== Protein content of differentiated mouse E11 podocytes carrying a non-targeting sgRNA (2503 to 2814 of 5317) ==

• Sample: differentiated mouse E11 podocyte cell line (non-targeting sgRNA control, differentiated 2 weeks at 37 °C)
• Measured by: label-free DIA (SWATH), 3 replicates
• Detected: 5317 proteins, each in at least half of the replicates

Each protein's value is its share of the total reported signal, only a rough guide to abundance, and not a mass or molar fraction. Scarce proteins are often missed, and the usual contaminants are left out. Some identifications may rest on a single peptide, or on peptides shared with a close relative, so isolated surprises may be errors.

rank	gene	protein	amount (ppm)	detected in
2503	Stom	Stomatin	36	3/3
2504	Ndufa1	NADH dehydrogenase [ubiquinone] 1 alpha subcomplex subunit 1	36	3/3
2505	Adrm1	Proteasomal ubiquitin receptor ADRM1	36	3/3
2506	Prkag1	5'-AMP-activated protein kinase subunit gamma-1	36	3/3
2507	Tbc1d23	TBC1 domain family member 23	36	3/3
2508	Ubr4	E3 ubiquitin-protein ligase UBR4	36	3/3
2509	Hint2	Adenosine 5'-monophosphoramidase HINT2	36	3/3
2510	Nid1	Nidogen-1	36	3/3
2511	Fkbp8	Peptidyl-prolyl cis-trans isomerase FKBP8	36	3/3
2512	Dnajc5	DnaJ homolog subfamily C member 5	36	3/3
2513	Pwp2	Periodic tryptophan protein 2 homolog	36	3/3
2514	Nfkb1	Nuclear factor NF-kappa-B p105 subunit	36	3/3
2515	Utp4	U3 small nucleolar RNA-associated protein 4 homolog	36	3/3
2516	Hdgfl3	Hepatoma-derived growth factor-related protein 3	36	3/3
2517	Tmco5b	Transmembrane and coiled-coil domain-containing protein 5B	36	2/3
2518	Ddx52	Probable ATP-dependent RNA helicase DDX52	36	3/3
2519	Nrbp1	Nuclear receptor-binding protein	36	3/3
2520	Trir	Telomerase RNA component interacting RNase	36	3/3
2521	Eif2b3	Eukaryotic translation initiation factor 2B, subunit 3	36	3/3
2522	Mrpl58	Large ribosomal subunit protein mL62	36	3/3
2523	Tusc3	Dolichyl-diphosphooligosaccharide--protein glycosyltransferase subunit TUSC3	36	3/3
2524	Pmm2	Phosphomannomutase 2	36	3/3
2525	Usp4/Usp15	Ubiquitin carboxyl-terminal hydrolase 4	36	3/3
2526	Atp2b3	Calcium-transporting ATPase	36	3/3
2527	Adam17	Disintegrin and metalloproteinase domain-containing protein 17	36	3/3
2528	Mcts1	Malignant T-cell-amplified sequence 1	36	3/3
2529	Wipi2	WD repeat domain phosphoinositide-interacting protein 2	36	3/3
2530	Znf326	DBIRD complex subunit ZNF326	36	3/3
2531	Tbcc	Tubulin-specific chaperone C	36	3/3
2532	Epm2aip1	EPM2A-interacting protein 1	36	3/3
2533	Fars2	Phenylalanine--tRNA ligase, mitochondrial	36	3/3
2534	Abcc4	ATP-binding cassette sub-family C member 4	36	3/3
2535	Gigyf2	GRB10-interacting GYF protein 2	36	3/3
2536	Fnta	Protein farnesyltransferase/geranylgeranyltransferase type-1 subunit alpha	36	3/3
2537	Cpsf4	Cleavage and polyadenylation specificity factor subunit 4	36	3/3
2538	Gpx4	Phospholipid hydroperoxide glutathione peroxidase GPX4	36	3/3
2539	Ppme1	Protein phosphatase methylesterase 1	36	3/3
2540	Abca2	ATP-binding cassette sub-family A member 2	36	3/3
2541	Ptges2	Prostaglandin E synthase 2	36	3/3
2542	Atrx	Transcriptional regulator ATRX	36	3/3
2543	Mrps25	Small ribosomal subunit protein mS25	36	3/3
2544	Alcam	CD166 antigen	35	3/3
2545	Vrk1	Serine/threonine-protein kinase VRK1	35	3/3
2546	Chrac1	Chromatin accessibility complex protein 1	35	3/3
2547	Sh3pxd2b	SH3 and PX domain-containing protein 2B	35	3/3
2548	Col6a1	Collagen alpha-1(VI) chain	35	3/3
2549	Alg2	Alpha-1,3/1,6-mannosyltransferase ALG2	35	3/3
2550	Dhcr7	7-dehydrocholesterol reductase	35	3/3
2551	Thoc3	THO complex subunit 3	35	3/3
2552	Dennd10	DENN domain-containing protein 10	35	3/3
2553	Bysl	Bystin	35	3/3
2554	Gprc5c	G-protein coupled receptor family C group 5 member C	35	3/3
2555	Arpp19	cAMP-regulated phosphoprotein 19	35	3/3
2556	Ndufa3	NADH dehydrogenase [ubiquinone] 1 alpha subcomplex subunit 3	35	3/3
2557	Impact	Protein IMPACT	35	3/3
2558	Pes1	Pescadillo homolog	35	3/3
2559	Cdk6	Cyclin-dependent kinase 6	35	3/3
2560	Drg1	Developmentally-regulated GTP-binding protein 1	35	3/3
2561	Pdcd4	Programmed cell death protein 4	35	3/3
2562	Bdh2	Dehydrogenase/reductase SDR family member 6	35	3/3
2563	Ap3s1	AP-3 complex subunit sigma-1	35	3/3
2564	Leo1	RNA polymerase-associated protein LEO1	35	3/3
2565	Mov10	Putative helicase MOV-10	35	3/3
2566	Rab23	Ras-related protein Rab-23	35	3/3
2567	Mrps10	Small ribosomal subunit protein uS10m	35	3/3
2568	Nop16	Nucleolar protein 16	35	3/3
2569	Itga5	Integrin alpha-5	35	3/3
2570	Gnpda1	Glucosamine-6-phosphate deaminase 1	35	3/3
2571	Irf2bpl	Probable E3 ubiquitin-protein ligase IRF2BPL	35	3/3
2572	Gykl1	Glycerol kinase	35	3/3
2573	Nab2	NGFI-A-binding protein 2	35	3/3
2574	Racgap1	Rac GTPase-activating protein 1	35	3/3
2575	Cox20	Cytochrome c oxidase assembly protein COX20, mitochondrial	35	3/3
2576	Sart1	U4/U6.U5 tri-snRNP-associated protein 1	35	3/3
2577	Mrpl9	Large ribosomal subunit protein bL9m	35	3/3
2578	Prkd1/Prkd2/Prkd3	Serine/threonine-protein kinase D1	35	3/3
2579	Grb2	Growth factor receptor-bound protein 2	35	3/3
2580	Tpbg	Trophoblast glycoprotein	35	3/3
2581	Trmt2a	tRNA (uracil-5-)-methyltransferase homolog A	35	3/3
2582	Nup214	Nuclear pore complex protein Nup214	35	3/3
2583	Dpm3	Dolichol-phosphate mannosyltransferase subunit 3	35	3/3
2584	Ddx47	Probable ATP-dependent RNA helicase DDX47	35	3/3
2585	Rpl7l1	Large ribosomal subunit protein uL30-like 1	35	3/3
2586	Slc29a1	Equilibrative nucleoside transporter 1	34	3/3
2587	Mrpl37	Large ribosomal subunit protein mL37	34	3/3
2588	Pcolce	Procollagen C-endopeptidase enhancer 1	34	3/3
2589	Aplp2	Amyloid beta precursor like protein 2	34	3/3
2590	Kif2a	Kinesin-like protein KIF2A	34	3/3
2591	Acad11	Acyl-CoA dehydrogenase family member 11	34	3/3
2592	Tars2	Threonine--tRNA ligase, mitochondrial	34	3/3
2593	Afap1l2	Actin filament-associated protein 1-like 2	34	3/3
2594	Cpsf2	Cleavage and polyadenylation specificity factor subunit 2	34	3/3
2595	Asph	Aspartyl/asparaginyl beta-hydroxylase	34	3/3
2596	Ttyh3	Protein tweety homolog 3	34	3/3
2597	Usf3	Gene model 608, (NCBI)	34	3/3
2598	Rars2	Probable arginine--tRNA ligase, mitochondrial	34	3/3
2599	Tjp2	Tight junction protein 2	34	3/3
2600	Agpat5	1-acyl-sn-glycerol-3-phosphate acyltransferase epsilon	34	3/3
2601	Man1a2	Mannosyl-oligosaccharide 1,2-alpha-mannosidase IB	34	3/3
2602	Slc35b2	Adenosine 3'-phospho 5'-phosphosulfate transporter 1	34	3/3
2603	Bad	Bcl2-associated agonist of cell death	34	3/3
2604	Mbd3	Methyl-CpG-binding domain protein 3	34	3/3
2605	Gopc	Golgi-associated PDZ and coiled-coil motif-containing protein	34	3/3
2606	Adh7	All-trans-retinol dehydrogenase [NAD(+)] ADH7	34	3/3
2607	Utp15	U3 small nucleolar RNA-associated protein 15 homolog	34	3/3
2608	Mrpl50	Large ribosomal subunit protein mL50	34	3/3
2609	Safb2	Scaffold attachment factor B2	34	3/3
2610	Trmt10c	tRNA methyltransferase 10 homolog C	34	3/3
2611	Stam2	Signal transducing adapter molecule 2	34	3/3
2612	Ptprk	Receptor-type tyrosine-protein phosphatase kappa	34	3/3
2613	Bicd2	Protein bicaudal D homolog 2	34	3/3
2614	Ivns1abp	Influenza virus NS1A-binding protein homolog	34	3/3
2615	Nbas	Neuroblastoma-amplified sequence	34	3/3
2616	Vps45	Vacuolar protein sorting-associated protein 45	34	3/3
2617	Cpsf1	Cleavage and polyadenylation specificity factor subunit 1	34	3/3
2618	Uap1	UDP-N-acetylhexosamine pyrophosphorylase	34	3/3
2619	Shroom3	Protein Shroom3	34	3/3
2620	Pfkm	ATP-dependent 6-phosphofructokinase, muscle type	34	3/3
2621	RtcA	RNA 3'-terminal phosphate cyclase	34	3/3
2622	Mrpl40	Large ribosomal subunit protein mL40	34	3/3
2623	Ergic2	Endoplasmic reticulum-Golgi intermediate compartment protein 2	34	3/3
2624	Cx3cl1	Fractalkine	34	3/3
2625	Commd2	COMM domain-containing protein 2	34	3/3
2626	Huwe1	E3 ubiquitin-protein ligase HUWE1	34	3/3
2627	Nudcd2	NudC domain-containing protein 2	34	3/3
2628	Casp7	Caspase-7	33	3/3
2629	Cr1l	Complement component receptor 1-like protein	33	3/3
2630	Nfkb2	Nuclear factor NF-kappa-B p100 subunit	33	3/3
2631	Mms19	MMS19 nucleotide excision repair protein homolog	33	3/3
2632	Adamtsl4	ADAMTS-like protein 4	33	3/3
2633	Lyar	Cell growth-regulating nucleolar protein	33	3/3
2634	Cars2	Probable cysteine--tRNA ligase, mitochondrial	33	3/3
2635	Wdr77	Methylosome protein WDR77	33	3/3
2636	Eif2b2	Translation initiation factor eIF2B subunit beta	33	3/3
2637	Scyl2	SCY1-like protein 2	33	3/3
2638	Nif3l1	NIF3-like protein 1	33	3/3
2639	Abhd12	Lysophosphatidylserine lipase ABHD12	33	3/3
2640	Mcee	Methylmalonyl-CoA epimerase, mitochondrial	33	3/3
2641	Nol11	Nucleolar protein 11	33	3/3
2642	Itsn1	Intersectin-1	33	3/3
2643	Pard6b	Partitioning defective 6 homolog beta	33	3/3
2644	Prkra	Interferon-inducible double-stranded RNA-dependent protein kinase activator A	33	3/3
2645	Tmem245	Transmembrane protein 245	33	3/3
2646	Mrpl27	Large ribosomal subunit protein bL27m	33	3/3
2647	Prkce/Prkch	Protein kinase C epsilon type	33	3/3
2648	Mcmbp	Mini-chromosome maintenance complex-binding protein	33	3/3
2649	Polr2i	DNA-directed RNA polymerase II subunit RPB9	33	3/3
2650	Ncoa5	Nuclear receptor coactivator 5	33	3/3
2651	Impa2	Inositol monophosphatase 2	33	3/3
2652	Kank2	KN motif and ankyrin repeat domain-containing protein 2	33	3/3
2653	Ube2h	Ubiquitin-conjugating enzyme E2 H	33	3/3
2654	Mpp1	55 kDa erythrocyte membrane protein	33	3/3
2655	Ssbp3	Single-stranded DNA-binding protein 3	33	2/3
2656	Hectd1	E3 ubiquitin-protein ligase HECTD1	33	3/3
2657	Fam50a	Protein FAM50A	33	3/3
2658	Sh3glb2	Endophilin-B2	33	3/3
2659	Pdf	Peptide deformylase, mitochondrial	33	3/3
2660	Mepce	7SK snRNA methylphosphate capping enzyme	33	3/3
2661	Nucks1	Nuclear ubiquitous casein and cyclin-dependent kinase substrate 1	33	3/3
2662	Poldip3	Polymerase delta-interacting protein 3	33	3/3
2663	Dctn5	Dynactin subunit 5	33	3/3
2664	Mrps35	Small ribosomal subunit protein mS35	33	3/3
2665	Lclat1	Lysocardiolipin acyltransferase 1	33	3/3
2666	Osbpl3	Oxysterol-binding protein-related protein 3	33	3/3
2667	Agrn	Agrin	33	3/3
2668	Yif1b	Protein YIF1B	33	3/3
2669	Smndc1	Survival of motor neuron-related-splicing factor 30	33	3/3
2670	Spg21	Maspardin	33	3/3
2671	Pus7	Pseudouridylate synthase 7 homolog	33	3/3
2672	Tfip11	Tuftelin-interacting protein 11	33	3/3
2673	Vkorc1	Vitamin K epoxide reductase complex subunit 1	33	3/3
2674	Mrrf	Ribosome-recycling factor, mitochondrial	33	3/3
2675	Nat10	RNA cytidine acetyltransferase	33	3/3
2676	Mrpl44	Large ribosomal subunit protein mL44	33	3/3
2677	Mob1b/Mob1a	MOB kinase activator 1B	33	3/3
2678	Nufip2	FMR1-interacting protein NUFIP2	33	3/3
2679	Dnajb1	DnaJ homolog subfamily B member 1	33	3/3
2680	Gsta3	Glutathione S-transferase A3	33	3/3
2681	Pla2g15	Lysosomal phospholipase A and acyltransferase	32	3/3
2682	Ctbs	Di-N-acetylchitobiase	32	3/3
2683	Dpp9	Dipeptidyl peptidase 9	32	3/3
2684	Sigmar1	Sigma non-opioid intracellular receptor 1	32	3/3
2685	Mrpl39	Large ribosomal subunit protein mL39	32	3/3
2686	Plxna1	Plexin-A1	32	3/3
2687	Ltbp3	Latent-transforming growth factor beta-binding protein 3	32	3/3
2688	Mrps2	Small ribosomal subunit protein uS2m	32	3/3
2689	Rela	Transcription factor p65	32	3/3
2690	Exoc3	Exocyst complex component 3	32	3/3
2691	Map1lc3b	Microtubule-associated protein 1 light chain 3 beta	32	3/3
2692	Glyr1	Cytokine-like nuclear factor N-PAC	32	3/3
2693	Wdr26	WD repeat-containing protein 26	32	3/3
2694	Arhgap10	Rho GTPase-activating protein 10	32	3/3
2695	Dcaf7	DDB1- and CUL4-associated factor 7	32	3/3
2696	Rnf7	RING-box protein 2	32	3/3
2697	Synm	Synemin	32	3/3
2698	Ubap2	Ubiquitin-associated protein 2	32	3/3
2699	Galns	N-acetylgalactosamine-6-sulfatase	32	3/3
2700	Ube4b	Ubiquitin conjugation factor E4 B	32	3/3
2701	Pelp1	Proline-, glutamic acid- and leucine-rich protein 1	32	3/3
2702	Nub1	NEDD8 ultimate buster 1	32	3/3
2703	Cobl	Protein cordon-bleu	32	3/3
2704	Gng10	Guanine nucleotide-binding protein G(I)/G(S)/G(O) subunit gamma-10	32	3/3
2705	Cdc16	Cell division cycle protein 16 homolog	32	3/3
2706	Tp53bp1	TP53-binding protein 1	32	3/3
2707	Cotl1	Coactosin-like protein	32	3/3
2708	Klc1	Kinesin light chain 1	32	3/3
2709	Snx4	Sorting nexin-4	32	3/3
2710	Cst3	Cystatin-C	32	3/3
2711	Dbnl	Drebrin-like protein	32	3/3
2712	Dtnb	Dystrobrevin beta	32	3/3
2713	Vps13c	Intermembrane lipid transfer protein VPS13C	32	3/3
2714	Prrc1	Protein PRRC1	32	3/3
2715	Sltm	SAFB-like transcription modulator	32	3/3
2716	Sdc4	Syndecan-4	32	3/3
2717	Fyttd1	UAP56-interacting factor	32	3/3
2718	Gnl3	Guanine nucleotide-binding protein-like 3	32	3/3
2719	Rp2	Protein XRP2	32	3/3
2720	Gcsh	Glycine cleavage system H protein, mitochondrial	32	3/3
2721	P2rx4	P2X purinoceptor 4	31	3/3
2722	Pom121	Nuclear envelope pore membrane protein POM 121	31	3/3
2723	Amfr	E3 ubiquitin-protein ligase AMFR	31	3/3
2724	Hspbp1	Hsp70-binding protein 1	31	3/3
2725	Rcl1	RNA 3'-terminal phosphate cyclase-like protein	31	3/3
2726	Scamp4	Secretory carrier-associated membrane protein 4	31	3/3
2727	Atxn7l3b	Ataxin-7-like protein 3B	31	3/3
2728	Ormdl3/Ormdl2	ORM1-like protein 3	31	3/3
2729	Larp4	La-related protein 4	31	3/3
2730	Lactb2	Endoribonuclease LACTB2	31	3/3
2731	Slc20a2	Sodium-dependent phosphate transporter 2	31	3/3
2732	Galnt7	N-acetylgalactosaminyltransferase 7	31	3/3
2733	Rbm22	Pre-mRNA-splicing factor RBM22	31	3/3
2734	Plaur	Urokinase plasminogen activator surface receptor	31	3/3
2735	Las1l	Ribosomal biogenesis protein LAS1L	31	3/3
2736	Irf3	Interferon regulatory factor 3	31	3/3
2737	Ddx27	Probable ATP-dependent RNA helicase DDX27	31	3/3
2738	Bop1	Ribosome biogenesis protein BOP1	31	3/3
2739	Cldn1	Claudin-1	31	3/3
2740	Nemp1	Nuclear envelope integral membrane protein 1	31	3/3
2741	Ufl1	E3 UFM1-protein ligase 1	31	3/3
2742	Smpd4	Sphingomyelin phosphodiesterase 4	31	3/3
2743	Tamm41	Phosphatidate cytidylyltransferase, mitochondrial	31	3/3
2744	Poglut2	Protein O-glucosyltransferase 2	31	3/3
2745	Imp4	U3 small nucleolar ribonucleoprotein protein IMP4	31	3/3
2746	Nrip2	Nuclear receptor-interacting protein 2	31	3/3
2747	Tmem115	Transmembrane protein 115	31	3/3
2748	Coasy	Bifunctional coenzyme A synthase	31	3/3
2749	Mrps7	Small ribosomal subunit protein uS7m	31	3/3
2750	Gss	Glutathione synthetase	31	3/3
2751	Rab33b	Ras-related protein Rab-33B	31	3/3
2752	Utp20	Small subunit processome component 20 homolog	31	3/3
2753	Gbe1	1,4-alpha-glucan-branching enzyme	31	3/3
2754	Insr/Igf1r	Insulin receptor	31	3/3
2755	Txnl4a	Thioredoxin-like protein 4A	31	3/3
2756	Apaf1	Apoptotic protease-activating factor 1	31	3/3
2757	Cox6a1	Cytochrome c oxidase subunit 6A1, mitochondrial	31	3/3
2758	Mtnd4	NADH-ubiquinone oxidoreductase chain 4	31	3/3
2759	Dnajc1	DnaJ homolog subfamily C member 1	31	3/3
2760	Tsr2	Pre-rRNA-processing protein TSR2 homolog	31	3/3
2761	Washc1	WASH complex subunit 1	31	3/3
2762	Fkbp5	Peptidyl-prolyl cis-trans isomerase FKBP5	31	3/3
2763	Crot	Peroxisomal carnitine O-octanoyltransferase	31	3/3
2764	Mrpl13	Large ribosomal subunit protein uL13m	31	3/3
2765	Crim1	Cysteine-rich motor neuron 1 protein	31	3/3
2766	Tmem176a	Transmembrane protein 176A	31	3/3
2767	Gprc5a	Retinoic acid-induced protein 3	31	3/3
2768	Armc8	Armadillo repeat-containing protein 8	31	3/3
2769	Mrps18c	Small ribosomal subunit protein bS18m	31	3/3
2770	Strip1	Striatin-interacting protein 1	31	3/3
2771	Tyms	Thymidylate synthase	30	3/3
2772	Hacd2	Very-long-chain (3R)-3-hydroxyacyl-CoA dehydratase 2	30	3/3
2773	Wdr12	Ribosome biogenesis protein WDR12	30	3/3
2774	Spp1	Osteopontin	30	3/3
2775	Atraid	All-trans retinoic acid-induced differentiation factor	30	3/3
2776	Fbxo6	F-box only protein 6	30	3/3
2777	Vkorc1l1	Vitamin K epoxide reductase complex subunit 1-like protein 1	30	3/3
2778	Cd82	CD82 antigen	30	3/3
2779	Gpd1l	Glycerol-3-phosphate dehydrogenase 1-like protein	30	3/3
2780	Rab3a	Ras-related protein Rab-3A	30	3/3
2781	Marchf5	E3 ubiquitin-protein ligase MARCHF5	30	3/3
2782	Vma12	Vacuolar ATPase assembly protein VMA12	30	3/3
2783	Cdc42bpa/Cdc42bpb	Serine/threonine-protein kinase MRCK alpha	30	3/3
2784	Gtf2b	Transcription initiation factor IIB	30	3/3
2785	Rhot2	Mitochondrial Rho GTPase 2	30	3/3
2786	Dip2a	Disco-interacting protein 2 homolog A	30	3/3
2787	Eef1a2	Elongation factor 1-alpha 2	30	3/3
2788	Pds5a	Sister chromatid cohesion protein PDS5 homolog A	30	3/3
2789	Tomm6	Mitochondrial import receptor subunit TOM6 homolog	30	3/3
2790	RO60	RNA-binding protein Ro60	30	3/3
2791	Snx18	Sorting nexin-18	30	3/3
2792	Tnpo3	Transportin-3	30	3/3
2793	Rprd2	Regulation of nuclear pre-mRNA domain-containing protein 2	30	3/3
2794	Mrpl20	Large ribosomal subunit protein bL20m	30	3/3
2795	Phip	PH-interacting protein	30	3/3
2796	Wdr11	WD repeat-containing protein 11	30	3/3
2797	Sppl2a	Signal peptide peptidase-like 2A	30	3/3
2798	Mrpl24	Large ribosomal subunit protein uL24m	30	3/3
2799	Slc12a7	Solute carrier family 12 member 7	30	3/3
2800	Pfas	Phosphoribosylformylglycinamidine synthase	30	3/3
2801	Nfyc	Nuclear transcription factor Y subunit gamma	30	3/3
2802	Ndufaf7	Protein arginine methyltransferase NDUFAF7, mitochondrial	30	3/3
2803	C3	Complement C3	30	3/3
2804	Gpt2	Alanine aminotransferase 2	30	3/3
2805	Polr2d	DNA-directed RNA polymerase II subunit RPB4	30	3/3
2806	Sephs1	Selenide, water dikinase 1	30	3/3
2807	Gbf1	Golgi-specific brefeldin A-resistance guanine nucleotide exchange factor 1	30	3/3
2808	Tubal3	Tubulin alpha chain-like 3	30	3/3
2809	Aifm2	Ferroptosis suppressor protein 1	30	3/3
2810	Ppwd1	Peptidylprolyl isomerase domain and WD repeat-containing protein 1	30	3/3
2811	Ano10	Anoctamin-10	30	3/3
2812	Mmgt1	ER membrane protein complex subunit 5	30	3/3
2813	Pus1	Pseudouridylate synthase 1 homolog	30	3/3
2814	Nacc1	Nucleus accumbens-associated protein 1	30	3/3